TG 18:2_20:1_22:1

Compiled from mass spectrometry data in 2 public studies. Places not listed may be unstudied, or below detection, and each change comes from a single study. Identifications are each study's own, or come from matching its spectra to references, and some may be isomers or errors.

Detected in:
ear skin (Mus musculus): 1 study

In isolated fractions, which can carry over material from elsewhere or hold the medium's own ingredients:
heart, mitochondria (Mus musculus): 1 study

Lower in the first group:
Spade vs wild type at 10 weeks, in ear skin of mice at 10 weeks of age: 8.3-fold (n=3)